**Nsf Vesicle-fusing ATPase in Mus musculus (entries 1 to 259 of 519)**

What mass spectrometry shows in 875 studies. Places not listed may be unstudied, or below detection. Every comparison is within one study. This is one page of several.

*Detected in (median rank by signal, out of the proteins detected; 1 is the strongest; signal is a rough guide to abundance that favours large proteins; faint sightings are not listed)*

* prefrontal cortex | #25 of 5600 (4 studies, 18 to 26)
* midbrain | #31 of 5100 (1 study)
* hippocampus | #28 of 4000 (50 studies, middle half 19 to 58)
* cerebral cortex | #30 of 4400 (16 studies, middle half 24 to 46)
* olfactory bulb | #31 of 3600 (3 studies, 22 to 68)
* cultured hippocampal neurons | #36 of 4400 (1 study)
* ventral tegmental area | #32 of 3200 (1 study)
* glomeruli | #58 of 9700 (1 study)
* nucleus accumbens | #26 of 1700 (4 studies, 17 to 65)
* thalamus | #46 of 5200 (2 studies, 28 to 65)
* brain | #43 of 4400 (47 studies, middle half 30 to 82)
* frontal cortex | #45 of 4200 (3 studies, 21 to 93)
* striatum | #50 of 4700 (11 studies, middle half 30 to 65)
* dentate gyrus | #47 of 3800 (2 studies, 17 to 77)
* hippocampal neurons | #66 of 7300 (2 studies, 21 to 110)
* hippocampal graft (Homo sapiens with Mus musculus) | #68 of 7600 (1 study)
* dentate gyrus granule cell layer | #50 of 3700 (1 study)
* mixed forebrain culture | #53 of 3300 (1 study)
* retina | #51 of 3000 (16 studies, middle half 33 to 110)
* motor cortex | #42 of 2100 (1 study)
* hypothalamus | #60 of 3900 (9 studies, middle half 52 to 120)
* corpus callosum | #70 of 5100 (2 studies, 32 to 110)
* hippocampal CA pyramidal cell layer | #62 of 3800 (1 study)
* forebrain | #76 of 4700 (2 studies, 37 to 120)
* medial prefrontal cortex | #55 of 2400 (1 study)
* forebrain excitatory neurons | #79 of 4700 (1 study)
* neural retina | #94 of 6200 (2 studies, 44 to 140)
* spinal cord | #74 of 3300 (6 studies, 44 to 140)
* caudate putamen | #57 of 1500 (1 study)
* hippocampal slice culture | #65 of 1800 (1 study)
* medial forebrain bundle | #63 of 1500 (1 study)
* late 2-cell embryo | #120 of 5200 (2 studies, 96 to 150)
* brainstem | #120 of 5000 (2 studies, 93 to 150)
* late 1-cell embryo | #130 of 5200 (2 studies, 97 to 160)
* ventral mesencephalon | #69 of 1500 (1 study)
* Purkinje cells | #93 of 2600 (1 study)
* 8-cell embryo | #80 of 1900 (4 studies, 63 to 110)
* 1-cell embryo | #88 of 2000 (2 studies, 67 to 110)
* 4-cell embryo | #83 of 1700 (4 studies, 63 to 110)
* germinal vesicle oocytes | #130 of 3800 (2 studies, 120 to 130)
* 2-cell embryo | #90 of 1800 (2 studies, 65 to 120)
* peritoneal mast cells | #140 of 4700 (1 study)
* cortex | #110 of 2500 (5 studies, 19 to 140)
* full-grown oocytes | #120 of 3200 (2 studies, 82 to 160)
* cortico-hippocampal neurons | #130 of 3800 (1 study)
* MII oocytes | #130 of 3800 (4 studies, 66 to 200)
* peripheral nerve | #120 of 2900 (1 study)
* morula | #120 of 2400 (4 studies, 71 to 430)
* primary neurons | #180 of 5000 (2 studies, 160 to 200)
* circle of Willis | #170 of 4000 (1 study)
* oocytes | #120 of 2000 (8 studies, middle half 89 to 240)
* B16 cells | #200 of 5600 (1 study)
* metaphase II oocytes | #110 of 1600 (1 study)
* cerebellum | #160 of 3400 (13 studies, middle half 74 to 190)
* induced regulatory T cells | #170 of 3800 (1 study)
* cone photoreceptors | #97 of 1100 (1 study)
* mini-oocytes | #230 of 6000 (1 study)
* peritoneal exudate cells | #210 of 4700 (1 study)
* cortical neurons | #230 of 4900 (9 studies, middle half 120 to 480)
* LLC cells | #250 of 5500 (1 study)
* suprachiasmatic nucleus | #130 of 1500 (1 study)
* B16-F10 cells | #300 of 7400 (1 study)
* Ba/F3 cells | #260 of 4900 (3 studies, 240 to 270)
* reticulocytes | #170 of 2000 (1 study)
* liver endothelial cells | #250 of 4100 (1 study)
* dorsal root ganglion | #360 of 7900 (3 studies, 230 to 500)
* Th2 cells | #350 of 7200 (2 studies, 160 to 530)
* spermatocytes | #340 of 7000 (1 study)
* preosteoclasts | #310 of 5600 (1 study)
* oocytes and preimplantation embryos | #220 of 2600 (1 study)
* colon epithelium (Mus musculus with Citrobacter rodentium) | #360 of 6300 (1 study)
* sciatic nerve | #340 of 5500 (6 studies, 80 to 590)
* N9 microglia | #380 of 6300 (1 study)
* pancreatic islets | #360 of 5500 (7 studies, 150 to 640)
* rod photoreceptors | #160 of 1100 (1 study)
* Hepa 1-6 cells | #430 of 7800 (1 study)
* embryo head | #430 of 7400 (1 study)
* blastocyst | #320 of 4200 (5 studies, 230 to 820)
* cortical neurons (Mus musculus with West Nile virus) | #350 of 4800 (1 study)
* MIN6 cells | #380 of 5600 (2 studies, 150 to 610)
* dorsal root ganglion macrophages | #220 of 1900 (1 study)
* alveolar macrophages | #320 of 4000 (1 study)
* spleen B cells | #400 of 5900 (2 studies, 380 to 420)
* glomerular endothelial cells | #330 of 4000 (1 study)
* NSC-34 cells | #420 of 6300 (1 study)
* lymph node T cells | #470 of 7000 (1 study)
* peritoneal macrophages | #480 of 6800 (1 study)
* spleen | #480 of 6600 (11 studies, middle half 380 to 710)
* MH22a cells | #480 of 6300 (1 study)
* submandibular gland | #380 of 3900 (1 study)
* liver sinusoidal endothelial cells | #500 of 6500 (1 study)
* blood basophils | #380 of 3700 (1 study)
* cerebral microvessels | #300 of 2300 (1 study)
* synovial fluid cells | #350 of 3100 (1 study)
* glomerulus | #410 of 4200 (5 studies, 150 to 730)
* B cells | #500 of 6000 (3 studies, 260 to 530)
* sublingual gland | #410 of 3900 (1 study)
* fibroblasts | #540 of 6400 (2 studies, 260 to 820)
* Hoxb8-derived macrophages | #490 of 5100 (2 studies, 370 to 610)
* colon epithelial cells | #480 of 4700 (5 studies, 350 to 1100)
* spinal cord macrophages | #640 of 8400 (1 study)
* RAW264.7 cells | #440 of 3800 (6 studies, 300 to 650)
* macrophages | #530 of 5500 (2 studies, 440 to 630)
* inhibitory forebrain neurons | #450 of 3800 (1 study)
* activated B cells | #650 of 7800 (2 studies, 550 to 750)
* splenic red pulp macrophages | #600 of 6400 (1 study)
* TtT/GF cells | #330 of 2000 (1 study)
* bone marrow-derived macrophages | #450 of 3600 (13 studies, middle half 370 to 590)
* alveolar type 2 cells | #460 of 3700 (1 study)
* cancer-associated fibroblasts | #570 of 5500 (1 study)
* lung tumor | #540 of 5000 (2 studies, 540 to 550)
* pluripotent stem cells | #650 of 7000 (1 study)
* gastruloids | #550 of 5000 (1 study)
* cecal submucosal edema | #360 of 2100 (1 study)
* gonadal white adipocytes | #690 of 7600 (1 study)
* kidney glomerulus | #740 of 8800 (1 study)
* embryo | #580 of 5400 (2 studies, 110 to 1100)
* Th17 cells | #540 of 4600 (2 studies, 370 to 710)
* activated CD4+ T cells | #550 of 4600 (2 studies, 450 to 650)
* kidney tubules | #630 of 6100 (2 studies, 570 to 700)
* KPK cells | #490 of 3700 (1 study)
* podocytes | #610 of 5500 (2 studies, 130 to 1100)
* nucleus pulposus | #540 of 4300 (1 study)
* Neuro-2a cells | #600 of 5200 (4 studies, 520 to 1000)
* hepatoma cells | #780 of 8600 (1 study)
* dendritic cells | #200 of 560 (1 study)
* colon (Mus musculus with Citrobacter rodentium) | #580 of 4700 (1 study)
* RAW264.7 cells (Mus musculus with Streptococcus suis) | #450 of 2800 (1 study)
* brain endothelial cells | #520 of 3700 (6 studies, 140 to 1200)
* gastric epithelial cells | #580 of 4400 (1 study)
* osteoclasts | #520 of 3400 (1 study)
* neocortex | #650 of 5100 (1 study)
* ML-1 cells | #760 of 7000 (1 study)
* mesangial cells | #550 of 3500 (1 study)
* cortical astrocytes | #750 of 6500 (1 study)
* T cells | #680 of 5100 (4 studies, 320 to 1200)
* CD4+ T cells | #750 of 6100 (9 studies, middle half 640 to 1100)
* pancreas | #680 of 4800 (4 studies, 480 to 1000)
* distal colon | #750 of 6000 (1 study)
* thymus | #870 of 7800 (3 studies, 460 to 910)
* Y1 cells | #580 of 3400 (1 study)
* cardiac endothelial cells | #460 of 2100 (1 study)
* KP-1 cells | #600 of 3600 (1 study)
* blood progenitor cells | #910 of 8300 (1 study)
* proximal colon | #780 of 5900 (1 study)
* LM3 cells | #770 of 5800 (1 study)
* cultured microglia | #860 of 7000 (1 study)
* marginal zone B cells | #720 of 4900 (1 study)
* splenic marginal zone B cells | #730 of 4900 (1 study)
* bone marrow neutrophils | #660 of 4000 (3 studies, 500 to 780)
* large intestine | #890 of 7300 (1 study)
* activated splenocytes | #740 of 5000 (1 study)
* abscess interface (Mus musculus with Staphylococcus aureus) | #490 of 2200 (1 study)
* MutuDC cells | #840 of 6400 (1 study)
* tenocytes | #840 of 6200 (1 study)
* spleen T cells | #620 of 3300 (1 study)
* calvaria | #730 of 4600 (1 study)
* cytotoxic T cells | #880 of 6600 (5 studies, 680 to 1000)
* lung fibroblasts | #920 of 7100 (1 study)
* NIH-3T3 cells | #740 of 4600 (8 studies, middle half 580 to 900)
* ileum | #680 of 3800 (2 studies, 580 to 780)
* naive CD4+ T cells | #650 of 3500 (4 studies, 420 to 790)
* lung neutrophils | #700 of 4000 (2 studies, 690 to 700)
* naive CD8+ T cells | #760 of 4700 (2 studies, 750 to 770)
* embryonic stem cells | #780 of 4900 (26 studies, middle half 680 to 970)
* spinal cord stem cell cultures | #780 of 4900 (1 study)
* spinal cord neural stem cells | #820 of 5400 (1 study)
* immortalized macrophages | #660 of 3400 (2 studies, 550 to 770)
* bone marrow inflammatory monocytes | #920 of 6700 (1 study)
* epididymal white adipose tissue | #780 of 4800 (5 studies, 380 to 1400)
* pericytes | #800 of 5000 (1 study)
* J774A.1 cells | #880 of 5900 (1 study)
* skin fibroblasts | #840 of 5400 (1 study)
* sperm | #740 of 4200 (3 studies, 580 to 1000)
* bone marrow-derived dendritic cells | #620 of 2900 (2 studies, 490 to 740)
* bEnd.3 cells | #840 of 5300 (2 studies, 580 to 1100)
* diaphragm | #900 of 6100 (1 study)
* CGR8 cells | #890 of 6000 (1 study)
* femur | #910 of 6200 (1 study)
* bone marrow pro/pre-B cells | #750 of 4200 (1 study)
* lung | #860 of 5400 (20 studies, middle half 550 to 1100)
* hematopoietic progenitor cells | #960 of 6600 (1 study)
* microglia | #890 of 5600 (10 studies, middle half 780 to 1100)
* cerebrospinal fluid | #450 of 1500 (6 studies, 240 to 970)
* lacrimal gland | #460 of 1500 (1 study)
* AML cells | #900 of 5600 (1 study)
* CD8+ T cells | #970 of 6500 (15 studies, middle half 760 to 1200)
* gonadal adipose tissue | #970 of 6400 (1 study)
* mIMCD-3 cells | #870 of 5100 (2 studies, 850 to 880)
* Paneth cells (Mus musculus with Salmonella enterica) | #830 of 4600 (1 study)
* forearm bone | #980 of 6400 (1 study)
* ear dermis | #540 of 2000 (1 study)
* bone marrow | #820 of 4400 (4 studies, 580 to 1200)
* somites | #1100 of 7500 (1 study)
* hepatocellular carcinoma tumor | #410 of 1100 (1 study)
* thoracic aorta | #1100 of 7900 (1 study)
* pelvis | #980 of 6100 (1 study)
* subcutaneous white adipose tissue | #980 of 6100 (3 studies, 760 to 1500)
* bone marrow monocytes | #810 of 4100 (1 study)
* Paneth cells | #860 of 4600 (1 study)
* kidney abscess (Mus musculus with Staphylococcus aureus) | #590 of 2100 (1 study)
* γδT17 cells | #1000 of 6100 (1 study)
* anterior presomitic mesoderm | #1100 of 7500 (1 study)
* kidney | #900 of 4800 (24 studies, middle half 760 to 1200)
* leukemia stem cells | #1000 of 6100 (2 studies, 690 to 1300)
* right atrium | #970 of 5500 (2 studies, 840 to 1100)
* bone marrow-derived dendritic cells (Mus musculus with Murine coronavirus) | #660 of 2600 (1 study)
* pancreatic epithelial cells | #970 of 5400 (1 study)
* IMG microglial cells | #1200 of 7700 (2 studies, 1100 to 1200)
* C2C12 cells | #1000 of 6100 (2 studies, 970 to 1100)
* immortalized bone marrow-derived macrophages | #880 of 4400 (5 studies, 530 to 1200)
* GT1-7 cells | #810 of 3700 (1 study)
* ovary | #1100 of 6900 (2 studies, 500 to 1700)
* tail tendon | #650 of 2300 (1 study)
* CLU177 cells | #870 of 4100 (1 study)
* T-cell blasts | #870 of 4100 (1 study)
* intestinal organoids | #920 of 4600 (3 studies, 810 to 2300)
* mast cells | #1100 of 6600 (1 study)
* spermatogonia | #1100 of 5900 (2 studies, 970 to 1100)
* E0771 cells | #1100 of 6000 (1 study)
* embryonic fibroblasts | #960 of 4800 (26 studies, middle half 720 to 1200)
* cardiac outflow tract | #1100 of 6200 (1 study)
* neural progenitor cells | #950 of 4600 (2 studies, 820 to 1100)
* small intestine | #1100 of 6000 (2 studies, 930 to 1200)
* posterior presomitic mesoderm | #1200 of 7400 (1 study)
* cochlea | #510 of 1300 (1 study)
* back skin dermis | #620 of 1900 (1 study)
* small intestine epithelium | #940 of 4200 (2 studies, 640 to 1200)
* natural killer cells | #980 of 4600 (2 studies, 590 to 1400)
* cortical cultures | #940 of 4200 (1 study)
* left atrium | #1100 of 5300 (2 studies, 900 to 1200)
* muscle | #860 of 3500 (1 study)
* BV-2 cells | #1100 of 6000 (5 studies, 650 to 1200)
* pancreatic cancer organoids | #1000 of 5100 (1 study)
* stomach | #1300 of 7700 (3 studies, 830 to 1400)
* AML12 cells | #950 of 4100 (3 studies, 840 to 1300)
* cortical GFP-negative cells | #940 of 3900 (2 studies, 760 to 1100)
* neuroblastoma tumor | #1400 of 8200 (2 studies, 900 to 1800)
* intestinal epithelial cells | #1300 of 7300 (1 study)
* adipose tissue | #1200 of 6500 (1 study)
* heart left ventricle | #1000 of 4600 (4 studies, 530 to 1600)
* intestine | #1200 of 6000 (4 studies, 570 to 2300)
* reprogrammed hepatocytes | #960 of 3800 (1 study)
* iKras PDAC cells | #1100 of 5100 (1 study)
* preCFU-E bone marrow progenitors | #1000 of 4400 (1 study)
* aorta | #1000 of 4000 (4 studies, 450 to 1200)
* lens fiber cells | #760 of 2300 (1 study)
* paw skin | #1300 of 6900 (2 studies)
* preMegE bone marrow progenitors | #1000 of 4200 (1 study)
* cortical thymic epithelial cells | #860 of 2900 (1 study)
* BMA3.1A7 cells | #1200 of 5500 (1 study)
* astrocytes | #1300 of 6800 (2 studies, 810 to 1800)
* pulmonary artery smooth muscle cells | #760 of 2200 (1 study)
* head | #1200 of 5800 (1 study)
* Pfa1 cells | #1000 of 4100 (1 study)
* cardiomyocytes | #1200 of 5800 (2 studies, 720 to 1800)
* cortical cultures (Mus musculus with Human alphaherpesvirus 1) | #1100 of 4100 (1 study)
* monocytic MDSCs | #710 of 1900 (1 study)
* jejunum | #1200 of 5400 (3 studies, 600 to 1600)